== chuk, Inhibitor of nuclear factor kappa-B kinase subunit alpha in Danio rerio ==

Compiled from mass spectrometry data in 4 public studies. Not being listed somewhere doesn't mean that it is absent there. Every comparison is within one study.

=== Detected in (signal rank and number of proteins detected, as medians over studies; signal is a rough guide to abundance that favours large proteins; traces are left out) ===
PAC2 cells; rank 2800 of 6400 (1 study)
larval trunk; rank 3000 of 6800 (1 study)
ventricle; rank 3400 of 5000 (1 study)
embryo; rank 4800 of 7700 (1 study)